## ANKRD24 Ankyrin repeat domain-containing protein 24 in Homo sapiens [Q8TF21]

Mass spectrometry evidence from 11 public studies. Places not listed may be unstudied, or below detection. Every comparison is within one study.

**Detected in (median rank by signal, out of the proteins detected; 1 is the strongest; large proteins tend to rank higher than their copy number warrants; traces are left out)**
  decidua; no. 77 of 1900 (1 study)
  COR-L24 cells; no. 1400 of 8500 (1 study)
  entorhinal cortex; no. 1100 of 4800 (1 study)
  chorionic villi; no. 740 of 1500 (1 study)
  CA1 region of hippocampus; no. 1700 of 5300 (1 study)
  prefrontal cortex; no. 2200 of 8500 (1 study)
  heart left ventricle; no. 2400 of 4000 (2 studies, 1200 to 3500)
  temporal cortex; no. 2600 of 4300 (1 study)
  perirhinal cortex; no. 3100 of 4900 (1 study)

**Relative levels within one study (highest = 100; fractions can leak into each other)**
  COR-L24 cells 100, SU.86.86 cells 2, TT cells 1

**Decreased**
  day 4 vs day 0 of neuronal differentiation — H9 human embryonic stem cells differentiating into induced neurons by NGN2 induction — 1.3-fold (n=2)
  day 6 vs day 0 of neuronal differentiation — H9 human embryonic stem cells differentiating into induced neurons by NGN2 induction — 1.6-fold (n=2)
  day 8 vs day 0 of neuronal differentiation — H9 human embryonic stem cells differentiating into induced neurons by NGN2 induction — 1.5-fold (n=2)
  day 10 vs day 0 of neuronal differentiation — H9 human embryonic stem cells differentiating into induced neurons by NGN2 induction — 1.4-fold (n=2)
  TA shRNA knockdown vs no knockdown, both with doxycycline for 9 days — human WaGa Merkel cell carcinoma cells — 2.1-fold (n=3)

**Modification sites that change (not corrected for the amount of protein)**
  S777 phosphorylation (Q8TF21): brigatinib (2.5 µM, 24 h) vs untreated — human OVCAR-8 ovarian cancer cells — 2.7-fold lower (n=3)